Title: Rattus norvegicus Fuca2 – Plasma alpha-L-fucosidase [Q6AYS4]

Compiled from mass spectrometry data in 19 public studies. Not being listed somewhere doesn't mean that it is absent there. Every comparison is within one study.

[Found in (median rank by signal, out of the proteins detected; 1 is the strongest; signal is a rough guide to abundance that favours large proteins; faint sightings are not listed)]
* prostate: no. 700 of 3900 (1 study)
* bone marrow mesenchymal stromal cells: no. 1400 of 7300 (1 study)
* INS-1 832/13 cells: no. 980 of 3200 (1 study)
* PC12 cells: no. 1300 of 3900 (1 study)
* atrial cardiomyocytes: no. 1500 of 4400 (1 study)
* cultured neuronal cells: no. 1900 of 6300 (1 study)
* urine: no. 1300 of 1900 (1 study)
* cardiomyocytes: no. 2300 of 5500 (1 study)
* INS-1E cells: no. 3200 of 10000 (1 study)
* neurointermediate lobe of pituitary: no. 3000 of 7800 (1 study)
* submandibular gland: no. 2800 of 4700 (1 study)
* Sertoli cells: no. 3000 of 4400 (1 study)
* INS-1 cells: no. 3200 of 5000 (1 study)
* heart: no. 4600 of 6700 (1 study)

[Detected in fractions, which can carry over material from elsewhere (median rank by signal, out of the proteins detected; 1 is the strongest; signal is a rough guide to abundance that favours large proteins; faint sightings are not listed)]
* INS-1E cells, membranes: no. 1500 of 9300 (1 study)

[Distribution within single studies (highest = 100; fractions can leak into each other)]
* tumor cell spheroids 100, angiotumoroids 22, microvascular fragment spheroids 12
* fractions of INS-1E cells: membranes 100, whole 40, nucleus 18, cytoplasm 5

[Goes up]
* angiotumoroid (tumor cells plus microvascular fragments) vs microvascular fragment spheroid, in angiotumoroids of primary rat breast tumor cells co-cultured with adipose-derived microvascular fragments in low-attachment culture vs spheroids of rat adipose-derived microvascular fragments grown in low-attachment culture: 1.8-fold (n=4)
* Torin1 vs untreated, wild type, in rat RCS chondrosarcoma cells: 1.5-fold (n=4)
* Torin1 vs untreated, Tex264 knockout, in rat RCS chondrosarcoma cells: 1.7-fold (n=4)

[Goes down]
* angiotumoroid (tumor cells plus microvascular fragments) vs tumor cell spheroid, in angiotumoroids of primary rat breast tumor cells co-cultured with adipose-derived microvascular fragments in low-attachment culture vs spheroids of primary rat breast tumor cells grown in low-attachment culture: 4.4-fold (n=4)
* bile acid diet (1% w/w, 10 days) vs control diet, in colonic epithelial cells isolated from male Wistar Munich rats: 1.5-fold (n=5)
* Tbx18 transduction vs GFP transduction, in neonatal rat ventricular myocytes in culture: 1.7-fold (n=5)

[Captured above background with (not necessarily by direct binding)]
* UV crosslinking vs no UV, after pacSph labelling, in streptavidin pull-downs of pacSph-labelled sphingolipid-protein complexes from Sgpl1-knockout rat Ins1E cells: 7-fold (n=4, technical repeats)

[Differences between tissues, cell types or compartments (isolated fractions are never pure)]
* cytoplasm vs total lysate, in Rattus norvegicus INS-1E cells: 9.6-fold lower (n=3)
* membrane fraction vs total lysate, in Rattus norvegicus INS-1E cells: 2.1-fold higher (n=3)
* nucleus vs total lysate, in Rattus norvegicus INS-1E cells: 2.2-fold lower (n=3)